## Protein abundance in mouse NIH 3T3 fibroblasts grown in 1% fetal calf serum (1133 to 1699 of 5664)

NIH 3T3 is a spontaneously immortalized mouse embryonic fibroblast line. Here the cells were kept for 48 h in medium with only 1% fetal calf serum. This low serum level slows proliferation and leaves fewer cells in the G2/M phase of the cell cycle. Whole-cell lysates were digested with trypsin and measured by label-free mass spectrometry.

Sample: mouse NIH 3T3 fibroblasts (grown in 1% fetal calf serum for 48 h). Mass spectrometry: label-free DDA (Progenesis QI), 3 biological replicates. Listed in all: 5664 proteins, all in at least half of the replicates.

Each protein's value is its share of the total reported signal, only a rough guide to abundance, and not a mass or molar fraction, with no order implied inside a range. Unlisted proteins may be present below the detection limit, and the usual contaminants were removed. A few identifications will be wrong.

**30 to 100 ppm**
gene name,protein
Abcf2,ATP-binding cassette sub-family F member 2
Abi1,Abl interactor 1
Acacb,Acetyl-CoA carboxylase 2
Acadm,"Medium-chain specific acyl-CoA dehydrogenase, mitochondrial"
Acbd3,Golgi resident protein GCP60
Acot1,Acyl-coenzyme A thioesterase 1
Acot9,"Acyl-coenzyme A thioesterase 9, mitochondrial"
Actr1a,Alpha-centractin
Actr1b,Beta-centractin
Actr2,Actin-related protein 2
Add1,Alpha-adducin
Adk,Adenosine kinase
Adsl,Adenylosuccinate lyase
Afg3l2,Mitochondrial inner membrane m-AAA protease component AFG3L2
Ahcyl2,Putative adenosylhomocysteinase 3
Ahsa1,Activator of 90 kDa heat shock protein ATPase homolog 1
Akap12,A-kinase anchor protein 12
Akr1b8,Aldose reductase-related protein 2
Akr1e2,"1,5-anhydro-D-fructose reductase"
Alcam,CD166 antigen
Aldh16a1,Aldehyde dehydrogenase family 16 member A1
Als2,Alsin
Amacr,Alpha-methylacyl-CoA racemase
Amotl2,Angiomotin-like protein 2
Anapc1,Anaphase-promoting complex subunit 1
Ank3,Ankyrin-3
Ankrd11,Ankyrin repeat domain-containing protein 11
Anln,Anillin
Anp32e,Acidic leucine-rich nuclear phosphoprotein 32 family member E
Anxa7,Annexin A7
Apex1,DNA repair nuclease/redox regulator APEX1
Api5,Apoptosis inhibitor 5
Aqr,RNA helicase aquarius
Arfgap1,ADP-ribosylation factor GTPase-activating protein 1
Arglu1,Arginine and glutamate-rich protein 1
Arhgap1,Rho GTPase-activating protein 1
Arhgap18,Rho GTPase-activating protein 18
Arid2,AT-rich interactive domain-containing protein 2
Arid5b,AT-rich interactive domain-containing protein 5B
Arpc3,Actin-related protein 2/3 complex subunit 3
Arpp19,cAMP-regulated phosphoprotein 19
Arsa,Arylsulfatase A
Asap2,"Arf-GAP with SH3 domain, ANK repeat and PH domain-containing protein 2"
Atg2b,Autophagy-related protein 2 homolog B
Atp2a1,Sarcoplasmic/endoplasmic reticulum calcium ATPase 1
Atp4a,Potassium-transporting ATPase alpha chain 1
Atp5f1c,"ATP synthase F(1) complex subunit gamma, mitochondrial"
Atp5mj,"ATP synthase F(0) complex subunit j, mitochondrial"
Atp6v1a,V-type proton ATPase catalytic subunit A
Atp6v1g1,V-type proton ATPase subunit G 1
Baiap2,BAR/IMD domain-containing adapter protein 2
Bax,Apoptosis regulator BAX
Baz1b,Tyrosine-protein kinase BAZ1B
Bcam,Basal cell adhesion molecule
Bcl10,B-cell lymphoma/leukemia 10
Biognosys,Kit Fusion
Bltp1,Bridge-like lipid transfer protein family member 1
Blvrb,Flavin reductase (NADPH)
Bola1,BolA-like protein 1
Brd3,Bromodomain-containing protein 3
Btbd8,BTB/POZ domain-containing protein 8
Bub3,Mitotic checkpoint protein BUB3
C1qbp,"Complement component 1 Q subcomponent-binding protein, mitochondrial"
Camk2a,Calcium/calmodulin-dependent protein kinase type II subunit alpha
Camk2b,Calcium/calmodulin-dependent protein kinase type II subunit beta
Camk2g,Calcium/calmodulin-dependent protein kinase type II subunit gamma
Cand2,Cullin-associated NEDD8-dissociated protein 2
Capn6,Calpain-6
Capza1,F-actin-capping protein subunit alpha-1
Capza2,F-actin-capping protein subunit alpha-2
Carhsp1,Calcium-regulated heat stable protein 1
Cat,Catalase
Cavin3,Caveolae-associated protein 3
Cbx5,Chromobox protein homolog 5
Cbx8,Chromobox protein homolog 8
Cc2d1b,Coiled-coil and C2 domain-containing protein 1B
Ccdc112,Coiled-coil domain-containing protein 112
Ccdc88a,Girdin
Cdc42bpa,Serine/threonine-protein kinase MRCK alpha
Cdc42ep1,Cdc42 effector protein 1
Cdca5,Sororin
Cdk13,Cyclin-dependent kinase 13
Cdk4,Cyclin-dependent kinase 4
Cdk9,Cyclin-dependent kinase 9
Cdkn1b,Cyclin-dependent kinase inhibitor 1B
Cenpe,Centromere-associated protein E
Cep68,Centrosomal protein of 68 kDa
Cfap418,Cilia- and flagella-associated protein 418
Cfdp1,Craniofacial development protein 1
Chd8,Chromodomain-helicase-DNA-binding protein 8
Chek1,Serine/threonine-protein kinase Chk1
Chmp2b,Charged multivesicular body protein 2b
Chmp4b,Charged multivesicular body protein 4b
Chordc1,Cysteine and histidine-rich domain-containing protein 1
Ciapin1,Anamorsin
Cic,Protein capicua homolog
Ckap5,Cytoskeleton-associated protein 5
Clns1a,Methylosome subunit pICln
Clpb,Mitochondrial disaggregase
Clptm1,Putative lipid scramblase CLPTM1
Clpx,"ATP-dependent clpX-like chaperone, mitochondrial"
Cltb,Clathrin light chain B
Cnbp,CCHC-type zinc finger nucleic acid binding protein
Cnot3,CCR4-NOT transcription complex subunit 3
Cnpy2,Protein canopy homolog 2
Cobll1,Cordon-bleu protein-like 1
Col2a1,Collagen alpha-1(II) chain
Copb2,Coatomer subunit beta'
Cpsf6,Cleavage and polyadenylation specificity factor subunit 6
Creld2,Protein disulfide isomerase Creld2
Crk,Adapter molecule crk
Crtc3,CREB-regulated transcription coactivator 3
Csde1,Cold shock domain-containing protein E1
Csrp1,Cysteine and glycine-rich protein 1
Ctnnal1,Alpha-catulin
Ctsa,Lysosomal protective protein
Ctsb,Cathepsin B
Ctsd,Cathepsin D
Cul4b,Cullin-4B
Cyc1,"Cytochrome c1, heme protein, mitochondrial"
Dag1,Dystroglycan 1
Dars1,"Aspartate--tRNA ligase, cytoplasmic"
Dazap1,DAZ-associated protein 1
Dbr1,Lariat debranching enzyme
Dcps,m7GpppX diphosphatase
Dctn2,Dynactin subunit 2
Ddah1,"N(G),N(G)-dimethylarginine dimethylaminohydrolase 1"
Ddx18,ATP-dependent RNA helicase DDX18
Ddx19a,ATP-dependent RNA helicase DDX19A
Ddx24,ATP-dependent RNA helicase DDX24
Ddx46,Probable ATP-dependent RNA helicase DDX46
Denr,Density-regulated protein
Dido1,Death-inducer obliterator 1
Dlg1,Disks large homolog 1
Dlk1,Protein delta homolog 1
Dmd,Dystrophin
Dnajc7,DnaJ homolog subfamily C member 7
Dnm1l,Dynamin-1-like protein
Dnm3,Dynamin-3
Dnmt3a,DNA (cytosine-5)-methyltransferase 3A
Dnpep,Aspartyl aminopeptidase
Dock5,Dedicator of cytokinesis protein 5
Dock8,Dedicator of cytokinesis protein 8
Dpf2,Zinc finger protein ubi-d4
Dsp,Desmoplakin
Dync1li1,Cytoplasmic dynein 1 light intermediate chain 1
Dync1li2,Cytoplasmic dynein 1 light intermediate chain 2
Dynll1,"Dynein light chain 1, cytoplasmic"
Dynlrb1,Dynein light chain roadblock-type 1
Ebf3,Transcription factor COE3
Echs1,"Enoyl-CoA hydratase, mitochondrial"
Edf1,Endothelial differentiation-related factor 1
Eif1,Eukaryotic translation initiation factor 1
Eif1a,Eukaryotic translation initiation factor 1A
Eif1ax,"Eukaryotic translation initiation factor 1A, X-chromosomal"
Eif1b,Eukaryotic translation initiation factor 1b
Eif3h,Eukaryotic translation initiation factor 3 subunit H
Eif3j2,Eukaryotic translation initiation factor 3 subunit J-B
Eif6,Eukaryotic translation initiation factor 6
Ell,RNA polymerase II elongation factor ELL
Eloc,Elongin-C
Epb41,Protein 4.1
Epg5,Ectopic P granules protein 5 homolog
Eps15l1,Epidermal growth factor receptor substrate 15-like 1
Erc1,ELKS/Rab6-interacting/CAST family member 1
Erp44,Endoplasmic reticulum resident protein 44
Esf1,ESF1 homolog
Exoc4,Exocyst complex component 4
Exoc6,Exocyst complex component 6
Fam114a1,Protein Noxp20
Fam50a,Protein FAM50A
Farsa,Phenylalanine--tRNA ligase alpha subunit
Farsb,Phenylalanine--tRNA ligase beta subunit
Fbxw8,F-box/WD repeat-containing protein 8
Fen1,Flap endonuclease 1
Fer,Tyrosine-protein kinase Fer
Fkbp2,Peptidyl-prolyl cis-trans isomerase FKBP2
Flii,Protein flightless-1 homolog
Flot2,Flotillin-2
Furin,Furin
Fyco1,FYVE and coiled-coil domain-containing protein 1
Gas2,Growth arrest-specific protein 2
Gatad2a,Transcriptional repressor p66 alpha
Gatd3,"Glutamine amidotransferase-like class 1 domain-containing protein 3, mitochondrial"
Gemin5,Gem-associated protein 5
Gfm1,"Elongation factor G, mitochondrial"
Gfpt1,Glutamine--fructose-6-phosphate aminotransferase [isomerizing] 1
Gfpt2,Glutamine--fructose-6-phosphate aminotransferase [isomerizing] 2
Glipr2,Golgi-associated plant pathogenesis-related protein 1
Glrx3,Glutaredoxin-3
Glyr1,Cytokine-like nuclear factor N-PAC
Gnai2,Guanine nucleotide-binding protein G(i) subunit alpha-2
Gnb4,Guanine nucleotide-binding protein subunit beta-4
Gns,N-acetylglucosamine-6-sulfatase
Gosr1,Golgi SNAP receptor complex member 1
Gpc4,Glypican-4
Grb14,Growth factor receptor-bound protein 14
Grk2,Beta-adrenergic receptor kinase 1
Grk3,G protein-coupled receptor kinase 3
Gsdma,Gasdermin-A
Gse1,Genetic suppressor element 1
Gstm1,Glutathione S-transferase Mu 1
Gstp1,Glutathione S-transferase P 1
Gtf2f1,General transcription factor IIF subunit 1
Gtf2i,General transcription factor II-I
Gtf3c1,General transcription factor 3C polypeptide 1
Gtpbp1,GTP-binding protein 1
H2-L,"H-2 class I histocompatibility antigen, L-D alpha chain"
Hadh,"Hydroxyacyl-coenzyme A dehydrogenase, mitochondrial"
Hdac1,Histone deacetylase 1
Hebp1,Heme-binding protein 1
Hexim1,Protein HEXIM1
Hirip3,HIRA-interacting protein 3
Hk1,Hexokinase-1
Hkdc1,Hexokinase HKDC1
Hnrnpll,Heterogeneous nuclear ribonucleoprotein L-like
Hnrnpul2,Heterogeneous nuclear ribonucleoprotein U-like protein 2
Homer3,Homer protein homolog 3
Hook3,Protein Hook homolog 3
Hsd17b4,Peroxisomal multifunctional enzyme type 2
Htatsf1,17S U2 SnRNP complex component HTATSF1
Iars1,"Isoleucine--tRNA ligase, cytoplasmic"
Ifitm2,Interferon-induced transmembrane protein 2
Igbp1,Immunoglobulin-binding protein 1
Igbp1b,Immunoglobulin-binding protein 1b
Il6st,Interleukin-6 receptor subunit beta
Ipo7,Importin-7
Iqgap2,Ras GTPase-activating-like protein IQGAP2
Irf2bp2,Interferon regulatory factor 2-binding protein 2
Itga3,Integrin alpha-3
Itpr2,"Inositol 1,4,5-trisphosphate-gated calcium channel ITPR2"
Itpr3,"Inositol 1,4,5-trisphosphate-gated calcium channel ITPR3"
Itsn1,Intersectin-1
Itsn2,Intersectin-2
Jun,Transcription factor Jun
Kank2,KN motif and ankyrin repeat domain-containing protein 2
Katnal2,Katanin p60 ATPase-containing subunit A-like 2
Kdm3a,Lysine-specific demethylase 3A
Kdm5c,Lysine-specific demethylase 5C
Kgd4,Alpha-ketoglutarate dehydrogenase component 4
Khdrbs2,"KH domain-containing, RNA-binding, signal transduction-associated protein 2"
Khdrbs3,"KH domain-containing, RNA-binding, signal transduction-associated protein 3"
Kifc3,Kinesin-like protein KIFC3
Kpna4,Importin subunit alpha-3
Lama4,Laminin subunit alpha-4
Lamb1,Laminin subunit beta-1
Lancl1,Glutathione S-transferase LANCL1
Larp4,La-related protein 4
Larp7,La-related protein 7
Lcp1,Plastin-2
Lemd3,Inner nuclear membrane protein Man1
Leo1,RNA polymerase-associated protein LEO1
Lnpep,Leucyl-cystinyl aminopeptidase
Lrif1,Ligand-dependent nuclear receptor-interacting factor 1
Lrp8,Low-density lipoprotein receptor-related protein 8
Lrrc47,Leucine-rich repeat-containing protein 47
Lsg1,Large subunit GTPase 1 homolog
Luzp1,Leucine zipper protein 1
Macroh2a2,Core histone macro-H2A.2
Mad2l1,Mitotic spindle assembly checkpoint protein MAD2A
Man2c1,Alpha-mannosidase 2C1
Maob,Amine oxidase [flavin-containing] B
Map2,Microtubule-associated protein 2
Map3k19,Mitogen-activated protein kinase kinase kinase 19
Map7d1,MAP7 domain-containing protein 1
Map7d2,MAP7 domain-containing protein 2
Map7d3,MAP7 domain-containing protein 3
Mapk1,Mitogen-activated protein kinase 1
Mapk3,Mitogen-activated protein kinase 3
Mavs,Mitochondrial antiviral-signaling protein
Mbnl2,Muscleblind-like protein 2
Mcm10,Protein MCM10 homolog
Me2,"NAD-dependent malic enzyme, mitochondrial"
Mesd,LRP chaperone MESD
Mia3,Transport and Golgi organization protein 1 homolog
Micall2,MICAL-like protein 2
Mogs,Mannosyl-oligosaccharide glucosidase
Mov10,Putative helicase MOV-10
Mprip,Myosin phosphatase Rho-interacting protein
Mpst,3-mercaptopyruvate sulfurtransferase
Mrpl12,Large ribosomal subunit protein bL12m
Msh6,DNA mismatch repair protein Msh6
Msrb3,"Methionine-R-sulfoxide reductase B3, mitochondrial"
Mtcl1,Microtubule cross-linking factor 1
Mtco2,Cytochrome c oxidase subunit 2
Mtmr10,Myotubularin-related protein 10
Mtpn,Myotrophin
Myadm,Myeloid-associated differentiation marker
Myg1,MYG1 exonuclease
Myh1,Myosin-1
Myo10,Unconventional myosin-X
Myo1b,Unconventional myosin-Ib
Nab2,NGFI-A-binding protein 2
Naxe,NAD(P)H-hydrate epimerase
Ncdn,Neurochondrin
Ncoa5,Nuclear receptor coactivator 5
Ndufa4,Cytochrome c oxidase subunit NDUFA4
Ndufaf2,NADH dehydrogenase [ubiquinone] 1 alpha subcomplex assembly factor 2
Ndufc2,NADH dehydrogenase [ubiquinone] 1 subunit C2
Nedd8,Ubiquitin-like protein NEDD8
Nhp2,H/ACA ribonucleoprotein complex subunit 2
Niban2,Protein Niban 2
Nmt1,Glycylpeptide N-tetradecanoyltransferase 1
Noc3l,Nucleolar complex protein 3 homolog
Nol12,Nucleolar protein 12
Nomo1,BOS complex subunit NOMO1
Nop16,Nucleolar protein 16
Nptn,Neuroplastin
Nrp1,Neuropilin-1
Nsf,Vesicle-fusing ATPase
Nsun4,5-cytosine rRNA methyltransferase NSUN4
Nucb2,Nucleobindin-2
Nudt21,Cleavage and polyadenylation specificity factor subunit 5
Nufip2,FMR1-interacting protein NUFIP2
Nup214,Nuclear pore complex protein Nup214
Nup50,Nuclear pore complex protein Nup50
Nup98,Nuclear pore complex protein Nup98-Nup96
Ociad1,OCIA domain-containing protein 1
Oga,Protein O-GlcNAcase
Ogfr,Opioid growth factor receptor
Osbpl3,Oxysterol-binding protein-related protein 3
Otud4,OTU domain-containing protein 4
Oxsr1,Serine/threonine-protein kinase OSR1
P3h1,Prolyl 3-hydroxylase 1
P4ha2,Prolyl 4-hydroxylase subunit alpha-2
Pabir1,P2R1A-PPP2R2A-interacting phosphatase regulator 1
Pacsin2,Protein kinase C and casein kinase substrate in neurons protein 2
Pafah1b1,Platelet-activating factor acetylhydrolase IB subunit beta
Palm,Paralemmin-1
Park7,Parkinson disease protein 7 homolog
Patj,InaD-like protein
Pcca,"Propionyl-CoA carboxylase alpha chain, mitochondrial"
Pcmt1,Protein-L-isoaspartate(D-aspartate) O-methyltransferase
Pcolce,Procollagen C-endopeptidase enhancer 1
Pcyt1b,Choline-phosphate cytidylyltransferase B
Pdcd11,Protein RRP5 homolog
Pdcd5,Programmed cell death protein 5
Pdgfrb,Platelet-derived growth factor receptor beta
Pdha1,"Pyruvate dehydrogenase E1 component subunit alpha, somatic form, mitochondrial"
Pds5b,Sister chromatid cohesion protein PDS5 homolog B
Pdxdc1,Pyridoxal-dependent decarboxylase domain-containing protein 1
Pdxk,Pyridoxal kinase
Pfkl,"ATP-dependent 6-phosphofructokinase, liver type"
Pfkm,"ATP-dependent 6-phosphofructokinase, muscle type"
Pgm1,Phosphoglucomutase-1
Pgrmc2,Membrane-associated progesterone receptor component 2
Phax,Phosphorylated adapter RNA export protein
Phldb1,Pleckstrin homology-like domain family B member 1
Pi4ka,Phosphatidylinositol 4-kinase alpha
Picalm,Phosphatidylinositol-binding clathrin assembly protein
Pik3cb,"Phosphatidylinositol 4,5-bisphosphate 3-kinase catalytic subunit beta isoform"
Pip4p1,"Type 1 phosphatidylinositol 4,5-bisphosphate 4-phosphatase"
Pitpna,Phosphatidylinositol transfer protein alpha isoform
Pkn2,Serine/threonine-protein kinase N2
Pla2g4a,Cytosolic phospholipase A2
Plekho2,Pleckstrin homology domain-containing family O member 2
Plrg1,Pleiotropic regulator 1
Plxnb2,Plexin-B2
Pnn,Pinin
Polr1f,DNA-directed RNA polymerase I subunit RPA43
Pomgnt1,"Protein O-linked-mannose beta-1,2-N-acetylglucosaminyltransferase 1"
Ppfibp1,Liprin-beta-1
Ppie,Peptidyl-prolyl cis-trans isomerase E
Ppp1ca,Serine/threonine-protein phosphatase PP1-alpha catalytic subunit
Ppp1r11,E3 ubiquitin-protein ligase PPP1R11
Ppp1r14b,Protein phosphatase 1 regulatory subunit 14B
Ppp1r2,Protein phosphatase inhibitor 2
Ppp1r9b,Neurabin-2
Ppp2ca,Serine/threonine-protein phosphatase 2A catalytic subunit alpha isoform
Ppp2cb,Serine/threonine-protein phosphatase 2A catalytic subunit beta isoform
Ppp2r1a,Serine/threonine-protein phosphatase 2A 65 kDa regulatory subunit A alpha isoform
Ppp3ca,Protein phosphatase 3 catalytic subunit alpha
Ppp4r2,Serine/threonine-protein phosphatase 4 regulatory subunit 2
Ppp6r2,Serine/threonine-protein phosphatase 6 regulatory subunit 2
Pqbp1,Polyglutamine-binding protein 1
Prep,Prolyl endopeptidase
Prim2,DNA primase large subunit
Prkaca,cAMP-dependent protein kinase catalytic subunit alpha
Prkdc,DNA-dependent protein kinase catalytic subunit
Prmt5,Protein arginine N-methyltransferase 5
Prpf3,U4/U6 small nuclear ribonucleoprotein Prp3
Prpf39,Pre-mRNA-processing factor 39
Prrx1,Paired mesoderm homeobox protein 1
Psma6,Proteasome subunit alpha type-6
Psmb1,Proteasome subunit beta type-1
Psmb7,Proteasome subunit beta type-7
Psmd9,26S proteasome non-ATPase regulatory subunit 9
Psme1,Proteasome activator complex subunit 1
Psme3,Proteasome activator complex subunit 3
Pspc1,Paraspeckle component 1
Ptbp3,Polypyrimidine tract-binding protein 3
Ptk7,Inactive tyrosine-protein kinase 7
Ptn,Pleiotrophin
Ptpn11,Tyrosine-protein phosphatase non-receptor type 11
Ptpn21,Tyrosine-protein phosphatase non-receptor type 21
Ptpn23,Tyrosine-protein phosphatase non-receptor type 23
Pum1,Pumilio homolog 1
Pura,Transcriptional activator protein Pur-alpha
Purb,Transcriptional regulator protein Pur-beta
Pxn,Paxillin
Pycr3,Pyrroline-5-carboxylate reductase 3
Pym1,Partner of Y14 and mago
Q8C3W1,Uncharacterized protein C1orf198 homolog
Q9CRC3,UPF0235 protein C15orf40 homolog
Q9D9C7,Uncharacterized protein C3orf62 homolog
Qars1,Glutamine--tRNA ligase
Rab10,Ras-related protein Rab-10
Rab1b,Ras-related protein Rab-1B
Rab2a,Ras-related protein Rab-2A
Rabep1,Rab GTPase-binding effector protein 1
Rabgap1,Rab GTPase-activating protein 1
Rad18,E3 ubiquitin-protein ligase RAD18
Rai14,Ankycorbin
Rangap1,Ran GTPase-activating protein 1
Raver1,Ribonucleoprotein PTB-binding 1
Rbbp6,E3 ubiquitin-protein ligase RBBP6
Rbm10,RNA-binding protein 10
Rbm25,RNA-binding protein 25
Rbm27,RNA-binding protein 27
Rbm28,RNA-binding protein 28
Rbm39,RNA-binding protein 39
Rbms1,"RNA-binding motif, single-stranded-interacting protein 1"
Rbms3,"RNA-binding motif, single-stranded-interacting protein 3"
Rcc1,Regulator of chromosome condensation
Rcn2,Reticulocalbin-2
Rexo2,"Oligoribonuclease, mitochondrial"
Rhox5,Homeobox protein Rhox5
Rin1,Ras and Rab interactor 1
Rnf2,E3 ubiquitin-protein ligase RING2
Rock1,Rho-associated protein kinase 1
Rock2,Rho-associated protein kinase 2
Rpl22l1,Ribosomal protein eL22-like 1
Rpn2,Dolichyl-diphosphooligosaccharide--protein glycosyltransferase subunit 2
Rps26,Small ribosomal subunit protein eS26
Rps6kb1,Ribosomal protein S6 kinase beta-1
Rrm1,Ribonucleoside-diphosphate reductase large subunit
Rrp12,RRP12-like protein
Rrs1,Ribosome biogenesis regulatory protein homolog
Sacs,Sacsin
Sae1,SUMO-activating enzyme subunit 1
Samhd1,Deoxynucleoside triphosphate triphosphohydrolase SAMHD1
Sap18,Histone deacetylase complex subunit SAP18
Sart3,"Spliceosome associated factor 3, U4/U6 recycling protein"
Sav1,Protein salvador homolog 1
Scfd1,Sec1 family domain-containing protein 1
Sec23ip,SEC23-interacting protein
Sec31b,Protein transport protein Sec31B
Septin6,Septin-6
Sesn3,Sestrin-3
Setx,Probable helicase senataxin
Sf3a2,Splicing factor 3A subunit 2
Sfr1,Swi5-dependent recombination DNA repair protein 1 homolog
Sfxn1,Sideroflexin-1
Sgta,Small glutamine-rich tetratricopeptide repeat-containing protein alpha
Sh3bgrl,Adapter Sh3bgrl
Sh3bgrl3,SH3 domain-binding glutamic acid-rich-like protein 3
Sh3gl1,Endophilin-A2
Sh3pxd2b,SH3 and PX domain-containing protein 2B
Shc1,SHC-transforming protein 1
Slc12a2,Solute carrier family 12 member 2
Slc25a24,Mitochondrial adenyl nucleotide antiporter SLC25A24
Slc25a31,ADP/ATP translocase 4
Slc2a1,"Solute carrier family 2, facilitated glucose transporter member 1"
Slc7a5,Large neutral amino acids transporter small subunit 1
Slirp,"SRA stem-loop-interacting RNA-binding protein, mitochondrial"
Slit2,Slit homolog 2 protein
Smap,Small acidic protein
Smarcc1,SWI/SNF complex subunit SMARCC1
Smarcc2,SWI/SNF complex subunit SMARCC2
Smarce1,SWI/SNF-related matrix-associated actin-dependent regulator of chromatin subfamily E member 1
Smc1b,Structural maintenance of chromosomes protein 1B
Smc4,Structural maintenance of chromosomes protein 4
Smc5,Structural maintenance of chromosomes protein 5
Smchd1,Structural maintenance of chromosomes flexible hinge domain-containing protein 1
Snrpf,Small nuclear ribonucleoprotein F
Snrpn,Small nuclear ribonucleoprotein-associated protein N
Sod2,"Superoxide dismutase [Mn], mitochondrial"
Spag9,C-Jun-amino-terminal kinase-interacting protein 4
Spart,Spartin
Spats2l,SPATS2-like protein
Sqor,"Sulfide:quinone oxidoreductase, mitochondrial"
Sqstm1,Sequestosome-1
Srfbp1,Serum response factor-binding protein 1
Srgap1,SLIT-ROBO Rho GTPase-activating protein 1
Srp68,Signal recognition particle subunit SRP68
Srpk1,SRSF protein kinase 1
Srsf9,Serine/arginine-rich splicing factor 9
Stau1,Double-stranded RNA-binding protein Staufen homolog 1
Steap3,Metalloreductase STEAP3
Stk3,Serine/threonine-protein kinase 3
Stub1,E3 ubiquitin-protein ligase CHIP
Stx6,Syntaxin-6
Sub1,Activated RNA polymerase II transcriptional coactivator p15
Sucla2,"Succinate--CoA ligase [ADP-forming] subunit beta, mitochondrial"
Sugp1,SURP and G-patch domain-containing protein 1
Supt6h,Transcription elongation factor SPT6
Svil,Supervillin
Sympk,Symplekin
Syne3,Nesprin-3
Synpo,Synaptopodin
Tagln,Transgelin
Tbc1d15,TBC1 domain family member 15
Tes,Testin
Tfam,"Transcription factor A, mitochondrial"
Tfrc,Transferrin receptor protein 1
Thoc5,THO complex subunit 5 homolog
Thop1,Thimet oligopeptidase
Tial1,Nucleolysin TIAR
Tkfc,Triokinase/FMN cyclase
Tmem165,Putative divalent cation/proton antiporter TMEM165
Tmem263,Transmembrane protein 263
Tmod3,Tropomodulin-3
Tmtc3,Protein O-mannosyl-transferase TMTC3
Tom1l2,TOM1-like protein 2
Tor1aip1,Torsin-1A-interacting protein 1
Tpd52l2,Tumor protein D54
Trim3,Tripartite motif-containing protein 3
Trim32,E3 ubiquitin-protein ligase TRIM32
Triobp,TRIO and F-actin-binding protein
Trmt1,tRNA (guanine(26)-N(2))-dimethyltransferase
Tsc2,Tuberin
Tsr1,Pre-rRNA-processing protein TSR1 homolog
Ttc5,Tetratricopeptide repeat protein 5
Ttf2,Transcription termination factor 2
Txlna,Alpha-taxilin
Uaca,Uveal autoantigen with coiled-coil domains and ankyrin repeats
Uap1l1,UDP-N-acetylhexosamine pyrophosphorylase-like protein 1
Ubap2,Ubiquitin-associated protein 2
Ube2i,SUMO-conjugating enzyme UBC9
Ube2o,(E3-independent) E2 ubiquitin-conjugating enzyme UBE2O
Ube2q1,Ubiquitin-conjugating enzyme E2 Q1
Ubr1,E3 ubiquitin-protein ligase UBR1
Ubr4,E3 ubiquitin-protein ligase UBR4
Ubxn4,UBX domain-containing protein 4
Ubxn7,UBX domain-containing protein 7
Ufd1,Ubiquitin recognition factor in ER-associated degradation protein 1
Uhrf1,E3 ubiquitin-protein ligase UHRF1
Unc79,Protein unc-79 homolog
Ush1c,Harmonin
Usp47,Ubiquitin carboxyl-terminal hydrolase 47
Utp14a,U3 small nucleolar RNA-associated protein 14 homolog A
Uvrag,UV radiation resistance-associated protein
Vars2,"Valine--tRNA ligase, mitochondrial"
Vbp1,Prefoldin subunit 3
Vdac3,Non-selective voltage-gated ion channel VDAC3
Vps9d1,VPS9 domain-containing protein 1
Vta1,Vacuolar protein sorting-associated protein VTA1 homolog
Vwa5a,von Willebrand factor A domain-containing protein 5A
Wars2,"Tryptophan--tRNA ligase, mitochondrial"
Wnk1,Serine/threonine-protein kinase WNK1
Xrcc1,DNA repair protein XRCC1
Xrn1,5'-3' exoribonuclease 1
Xrn2,5'-3' exoribonuclease 2
Ylpm1,YLP motif-containing protein 1
Ythdf2,YTH domain-containing family protein 2
Ythdf3,YTH domain-containing family protein 3
Zc3h11a,Zinc finger CCCH domain-containing protein 11A
Zc3h18,Zinc finger CCCH domain-containing protein 18
Zfr,Zinc finger RNA-binding protein
Znf207,BUB3-interacting and GLEBS motif-containing protein ZNF207
Znf410,Zinc finger protein 410
Znf428,Zinc finger protein 428
Znf467,Zinc finger protein 467
Znf638,Zinc finger protein 638
Znfx1,NFX1-type zinc finger-containing protein 1
Zranb2,Zinc finger Ran-binding domain-containing protein 2
Zranb3,DNA annealing helicase and endonuclease ZRANB3